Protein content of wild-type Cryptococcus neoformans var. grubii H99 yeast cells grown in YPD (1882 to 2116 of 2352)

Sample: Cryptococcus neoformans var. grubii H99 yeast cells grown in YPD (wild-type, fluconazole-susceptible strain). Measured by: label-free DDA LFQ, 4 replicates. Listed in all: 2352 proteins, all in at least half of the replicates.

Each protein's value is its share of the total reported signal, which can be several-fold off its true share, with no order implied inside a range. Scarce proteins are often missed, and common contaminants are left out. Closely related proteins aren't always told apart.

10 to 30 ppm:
Zn(2)-C6 fungal-type domain-containing protein (CNAG_00018) [J9VFM7]; High-temperature-induced dauer-formation protein (CNAG_00020) [J9VDP9]; Vacuolar protein (CNAG_00078) [J9VKJ5]; Bud site selection protein (CNAG_00259) [J9VDQ6]; Membrane protein (CNAG_00309) [J9VEK1]; Wbp11/ELF5/Saf1 N-terminal domain-containing protein (CNAG_00317) [J9VDU5]; CRA domain-containing protein (CNAG_00322) [J9VDU9]; Two-component system sensor protein (CNAG_00363) [J9VEN4]; Lysophospholipid acyltransferase (CNAG_00365) [J9VLE2]; Uncharacterized protein (CNAG_00585) [J9VLZ3]; Uncharacterized protein (CNAG_00691) [J9VMA4]; RNA-binding protein rnp24 (CNAG_00706) [J9VHH7]; Ribosome biogenesis ATPase (CNAG_00719) [J9VJR2]; STE/STE7 protein kinase (CNAG_00769) [J9VML0]; Uncharacterized protein (CNAG_00786) [J9VF26]; Cellulase (CNAG_00799) [J9VMN7].
RIX1 domain-containing protein (CNAG_00899) [J9VP70]; Long chronological lifespan protein 2 (CNAG_00985) [J9VL08]; Mitochondrial zinc maintenance protein 1, mitochondrial (CNAG_01089) [J9VKR2]; Short-chain dehydrogenase/reductase SDR (CNAG_01097) [J9VR14]; Ubiquitin-conjugating enzyme E2 D/E (CNAG_01151) [J9VQX0]; Pre-mRNA-splicing factor SLU7 (CNAG_01159) [J9VNJ4]; Peroxin-19 (CNAG_01188) [J9VTC7]; Lysophospholipase NTE1 (CNAG_01298) [J9VQE7]; Sodium/hydrogen exchanger (CNAG_01318) [J9VQC6]; DASH complex subunit DUO1 (CNAG_01430) [J9VJS2]; DPBB_1 domain-containing protein (CNAG_01562) [J9VTI4]; Large subunit ribosomal protein L7 (CNAG_01650) [J9W1A2]; Ribosome biogenesis protein BMS1 (CNAG_01715) [J9VUK7]; Cell differentiation protein rcd1 (CNAG_01717) [J9W1I1]; Mitochondrial carrier protein (CNAG_01778) [J9W1L8]; Ornithine cyclodeaminase (CNAG_01860) [J9W1T0].
Nudix hydrolase domain-containing protein (CNAG_01900) [J9VXG0]; Protein N-terminal amidase (CNAG_02006) [J9VUQ1]; CBFD_NFYB_HMF domain-containing protein (CNAG_02034) [J9VVP7]; N-acetyltransferase domain-containing protein (CNAG_02047) [J9VMR4]; Uncharacterized protein (CNAG_02075) [J9VSZ9]; Small subunit ribosomal protein S6 (CNAG_02136) [J9VN51]; Uncharacterized protein (CNAG_02350) [J9VSA6]; Endoplasmic reticulum protein (CNAG_02473) [J9VLK3]; Carboxypeptidase D (CNAG_02494) [J9VRT9]; 3,4-dihydroxy-2-butanone 4-phosphate synthase (CNAG_02506) [J9VPH4]; Thyroid hormone receptor interactor 13 (CNAG_02578) [J9VND0]; C2H2-type domain-containing protein (CNAG_02700) [J9VQM0]; Aryl-alcohol dehydrogenase (CNAG_02717) [J9VHS3]; Large ribosomal subunit protein mL44 (CNAG_02890) [J9VK35]; Chromatin structure-remodeling complex subunit SFH1 (CNAG_03003) [J9VM65]; Transcription initiation factor TFIIF subunit alpha (CNAG_03017) [J9VPP1].
Nucleolar protein 16 (CNAG_03064) [J9VPK3]; Inositol phospholipid biosynthesis protein Scs3 (CNAG_03156) [J9VPL2]; Small ribosomal subunit protein mS33 (CNAG_03165) [J9VPM3]; ATP-dependent RNA helicase ROK1 (CNAG_03205) [J9VPQ3]; AAA family ATPase (CNAG_03390) [J9VQ63]; SAP domain-containing protein (CNAG_03494) [J9VVS5]; Mandelate racemase/muconate lactonizing enzyme (CNAG_03599) [J9VFH5]; NAK protein kinase (CNAG_03843) [J9VL65]; Glutathione S-transferase (CNAG_04110) [J9VTU9]; Mitochondrial genome maintenance protein (CNAG_04267) [J9VRC1]; CAMK/CAMK1 protein kinase (CNAG_04272) [J9VRC6]; E3 ubiquitin protein ligase (CNAG_04303) [J9VWQ3]; Uricase (CNAG_04307) [J9VS03]; Charged multivesicular body protein 7 (CNAG_04311) [J9VRG1]; 54S ribosomal protein L31, mitochondrial (CNAG_04332) [J9VS22]; Exopolyphosphatase (CNAG_04354) [J9VZB5].
Dynein intermediate chain, cytosolic (CNAG_04407) [J9VS98]; Chromodomain-helicase-DNA-binding protein 1 (CNAG_04450) [J9VZJ2]; Ribitol kinase (CNAG_04631) [J9VY77]; UNC-50 family protein (CNAG_04654) [J9VTH8]; Uncharacterized protein (CNAG_04721) [J9VST3]; Protein OS-9 (CNAG_04748) [J9VVQ3]; Stress-response A/B barrel domain-containing protein (CNAG_04785) [J9VVL8]; COP9 signalosome complex subunit 5 (CNAG_04809) [J9VSK2]; Translation initiation factor eIF-2B subunit beta (CNAG_05007) [J9VII8]; Zinc finger protein 830 (CNAG_05030) [J9VRF2]; Nuclear cap-binding protein subunit 2 (CNAG_05196) [J9VM13]; Bud site selection protein 31 (CNAG_05225) [J9VS09]; Stomatin family protein (CNAG_05229) [J9VPH0]; NADH dehydrogenase (Ubiquinone) Fe-S protein 5 (CNAG_05267) [J9VS47]; Glutamate 5-kinase (CNAG_05386) [J9VX23]; Pyridoxal reductase (CNAG_05534) [J9W420].
U3 small nucleolar RNA-associated protein 20 (CNAG_05571) [J9VXL6]; Uncharacterized protein (CNAG_05595) [J9VXN6]; Endoribonuclease YSH1 (CNAG_05629) [J9W491]; U3 small nucleolar RNA-associated protein 4 (CNAG_06005) [J9VVE8]; Cytoplasmic protein, variant (CNAG_06074) [T2BNM6]; DNA helicase (CNAG_06182) [J9W0E5]; Alpha N-terminal protein methyltransferase 1 (CNAG_06235) [J9VW45]; Acidic laccase (CNAG_06241) [J9W0J5]; Rds1 protein (CNAG_06267) [J9W2Y1]; Glucan 1,3-beta-glucosidase (CNAG_06336) [J9W0T8]; Uncharacterized protein (CNAG_06386) [J9W0Y1]; DUF3752 domain-containing protein (CNAG_06464) [J9VZ15]; Small subunit ribosomal protein S12 (CNAG_06471) [J9VWS0]; Nucleolar protein 4 (CNAG_06472) [J9W146]; Aromatic amino acid aminotransferase I (CNAG_06555) [J9VVV6]; Rho family protein (CNAG_06606) [J9VN71].
Metallo-dependent phosphatase (CNAG_06617) [J9VN80]; Kinesin (CNAG_06728) [J9VI54]; Dethiobiotin synthase (CNAG_06739) [J9VI45]; zinc_ribbon_10 domain-containing protein (CNAG_06750) [J9VMY6]; Uncharacterized protein (CNAG_06800) [J9VMU0]; Tubulin gamma chain (CNAG_06914) [J9VR27]; Thioesterase domain-containing protein (CNAG_07361) [J9VJ33]; Xaa-Pro aminopeptidase (CNAG_07509) [J9VJX0]; Peptidase (CNAG_07771) [J9VRU3]; Oxidoreductase (CNAG_07782) [J9VS16]; Cytoplasmic protein (CNAG_07838) [J9VZV2]; 37S ribosomal protein S35, mitochondrial (CNAG_07884) [J9VWW2]; Cx9C motif-containing protein 4, mitochondrial (CNAG_07927) [J9W0N5]; Protein GET1 (GET1) [J9VR09]; Putative primary metabolism protein HVA1 (HVA1) [J9VKY2].

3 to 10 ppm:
3-hydroxyanthranilate 3,4-dioxygenase (BNA1) [J9VPG1]; Cell cycle arrest in response to pheromone-related protein (CNAG_00008) [J9VFL9]; PC4 domain-containing protein (CNAG_00133) [J9VKQ8]; Senescence domain-containing protein (CNAG_00374) [J9VIV5]; 1-phosphatidylinositol-4-phosphate 5-kinase (CNAG_00388) [J9VGQ3]; Acetyl-CoA acyltransferase 2 (CNAG_00524) [J9VLS8]; Pre-rRNA-processing protein PNO1 (CNAG_00603) [J9VF68]; RIBOSOMAL_L9 domain-containing protein (CNAG_00608) [J9VF72]; Urb2 domain-containing protein (CNAG_00633) [J9VHA5]; GRAM domain-containing protein (CNAG_00650) [J9VJI7]; Mid2 domain-containing protein (CNAG_00668) [J9VEM7]; N2227 domain-containing protein (CNAG_00739) [J9VJT3]; Phosphatidylserine decarboxylase (CNAG_00834) [J9VMR5]; Alpha 1,2-mannosyltransferase (CNAG_00873) [J9VP95]; Caffeine-induced death protein 2 (CNAG_00929) [J9VTZ0]; NAD(P)-bd_dom domain-containing protein (CNAG_00932) [J9VL37]; Uncharacterized protein (CNAG_01012) [J9VTT5].
Nuclear pore complex protein Nup160 (CNAG_01053) [J9VR51]; 1-acyl-sn-glycerol-3-phosphate acyltransferase (CNAG_01107) [J9VR06]; Allantoicase (CNAG_01108) [J9VLB6]; Aspartyl aminopeptidase (CNAG_01169) [J9VNI6]; Protein MPE1 (CNAG_01217) [J9VNE1]; Phosphatidate phosphatase LPIN (CNAG_01412) [J9VMQ4]; Zinc knuckle-domain-containing protein (CNAG_01578) [J9VU36]; RNA polymerase-associated protein LEO1 (CNAG_01587) [J9VTL1]; DUF1783-domain-containing protein (CNAG_01597) [J9VWK8]; Aldo-keto reductase (CNAG_01615) [J9W167]; Nuclear protein localization protein 4 (CNAG_01732) [J9VZ74]; Methylsterol monooxygenase (CNAG_01737) [J9VZ79]; Mitochondrial division protein 1 (CNAG_01867) [J9VUX7]; Carboxypeptidase (CNAG_01879) [J9W1U6]; Protein MAK11 (CNAG_01898) [J9VZK2]; Alcohol acetyltransferase (CNAG_02088) [J9VVI5]; Protein EFR3 (CNAG_02092) [J9VQN0].
Uncharacterized protein (CNAG_02227) [J9VMW6]; Pre-rRNA-processing protein TSR1 (CNAG_02328) [J9VUX2]; STEEP1 domain-containing protein (CNAG_02340) [J9VSB6]; ATP-binding protein (CNAG_02373) [J9VLW6]; Mitogen-activated protein kinase (CNAG_02511) [J9VPG9]; Large ribosomal subunit protein mL49 (CNAG_02914) [J9VHU7]; Compass component swd2 (CNAG_03070) [J9VM01]; ENTH domain-containing protein (CNAG_03155) [J9VSM0]; Smg4_UPF3 domain-containing protein (CNAG_03276) [J9VPW0]; Ribosomal RNA-processing protein 1 (CNAG_03300) [J9VSZ7]; THUMP domain-containing protein (CNAG_03383) [J9VQR2]; NAD diphosphatase (CNAG_03396) [J9VQS5]; Alanine transaminase, variant (CNAG_03436) [T2BPC4]; DNAJ domain-containing protein (CNAG_03487) [J9VQF6]; Plasma membrane ATPase (CNAG_03565) [J9VVZ0]; Uncharacterized protein (CNAG_03632) [J9VN59]; Uncharacterized protein (CNAG_03662) [J9VFM9].
Zf-C3HC4 type zinc finger protein (CNAG_03689) [J9VKQ3]; CAP10 domain-containing protein (CNAG_03735) [J9VIJ7]; Ankyrin repeat-containing protein (CNAG_03766) [J9VFX4]; Large subunit ribosomal protein L13 (CNAG_03810) [J9VIR9]; Uncharacterized protein (CNAG_03836) [J9VG35]; Uncharacterized protein (CNAG_03868) [J9VGU4]; ELYS domain-containing protein (CNAG_03886) [J9VJ17]; Replication factor C subunit 3/5 (CNAG_03956) [J9VJ78]; Gly-Xaa carboxypeptidase (CNAG_03960) [J9VP57]; rRNA adenine N(6)-methyltransferase (CNAG_04035) [J9VPB9]; GTPase inhibitor (CNAG_04128) [J9VW59]; DNA damage-binding protein CMR1 (CNAG_04170) [J9VYX0]; Uncharacterized protein (CNAG_04173) [J9VWE2]; O-methyltransferase (CNAG_04188) [J9VYY7]; Arf/Sar family protein (CNAG_04258) [J9VRW2]; Uncharacterized protein (CNAG_04281) [J9VRD5]; Nucleolar complex-associated protein 3 (CNAG_04298) [J9VWP9].
PHD-type domain-containing protein (CNAG_04315) [J9VUG6]; TPR repeat-containing protein (CNAG_04356) [J9VRK1]; Mini-chromosome maintenance complex-binding protein (CNAG_04438) [J9VSB8]; RRM domain-containing protein (CNAG_04772) [J9W0A4]; Uncharacterized protein (CNAG_04786) [T2BPP0]; Tyrosine--tRNA ligase (CNAG_04896) [J9VZX6]; NmrA domain-containing protein (CNAG_04938) [J9VNM2]; ADP-ribosylation factor 6 (CNAG_04952) [J9VJ13]; Oxidoreductase (CNAG_04955) [J9VL98]; NADPH:adrenodoxin oxidoreductase, mitochondrial (CNAG_05035) [J9VRF6]; Esterase/lipase (CNAG_05083) [J9VJE6]; WD_REPEATS_REGION domain-containing protein (CNAG_05219) [J9VPG3]; Uncharacterized protein (CNAG_05390) [J9VWG4]; AP endonuclease 1 (CNAG_05468) [J9VXE1]; Importin N-terminal domain-containing protein (CNAG_05486) [J9VXF5]; Thioredoxin-like fold domain-containing protein (CNAG_05702) [J9VWE3]; Glyoxal oxidase (CNAG_05731) [J9VTX0].
Cytoplasmic protein (CNAG_05769) [J9VU01]; TPR_REGION domain-containing protein (CNAG_05789) [J9VPC7]; 5-3 exoribonuclease (CNAG_05797) [J9VRS6]; RNase_PH domain-containing protein (CNAG_05811) [J9VWP4]; WD40 repeat-like protein (CNAG_05816) [J9VWP8]; WD-repeat protein 68 (CNAG_05824) [J9VPG2]; Protein FAM32A (CNAG_05845) [J9VU73]; Early meiotic induction protein 1 (CNAG_05880) [J9VUB0]; SH3 domain-containing protein (CNAG_05889) [J9VUC1]; DNA-directed RNA polymerase subunit (CNAG_05936) [J9VX09]; G protein beta subunit-like (CNAG_06107) [J9VV30]; Ribosome biogenesis protein NSA2 (CNAG_06127) [J9VV51]; Pre-rRNA-processing protein TSR4 (CNAG_06340) [J9VWE8]; E3 ubiquitin-protein ligase PEP5 (CNAG_06376) [J9W0X0]; Uncharacterized protein (CNAG_06409) [J9VVZ6]; Uncharacterized protein (CNAG_06436) [J9W3B1]; mRNA-capping enzyme subunit beta (CNAG_06549) [J9VT84].
Sde2_N_Ubi domain-containing protein (CNAG_06612) [J9VNV1]; Mitochondrial fusion protein (CNAG_06624) [J9VTJ9]; Tuftelin-interacting protein 11 (CNAG_06691) [J9VP12]; Signal recognition particle receptor subunit beta (CNAG_06711) [J9VG49]; DNA-directed RNA polymerase I, II, and III subunit rpabc5 (CNAG_06734) [J9VMZ9]; Uncharacterized protein (CNAG_06790) [J9VMU9]; Endoplasmic reticulum protein (CNAG_06825) [J9VJL2]; CBS domain-containing protein (CNAG_06879) [J9VIV0]; Mitochondrial protein (CNAG_06880) [J9VNF1]; Non-specific serine/threonine protein kinase (CNAG_07408) [J9VPY7]; Uncharacterized protein (CNAG_07472) [J9VN66]; U3 small nucleolar ribonucleoprotein protein MPP10 (CNAG_07494) [J9VPF6]; Transcription initiation factor TFIID subunit 9B (CNAG_07565) [J9VKW3]; Structural maintenance of chromosomes protein (CNAG_07627) [J9VMA0]; U3 small nucleolar RNA-associated protein 25 (CNAG_07735) [J9VVQ0]; UDP-galactopyranose mutase (CNAG_07752) [J9VTS8]; Midasin (CNAG_07855) [J9VSU5].
WW domain-containing protein (CNAG_07887) [J9VX35]; TIGR02453 family protein (CNAG_07960) [T2BQN2]; Uncharacterized protein (CNAG_07982) [T2BP18]; Chitin synthase regulator 2 (CSR2) [J9VSG5]; AdoMet-dependent rRNA methyltransferase SPB1 (SPB1) [J9VGJ3].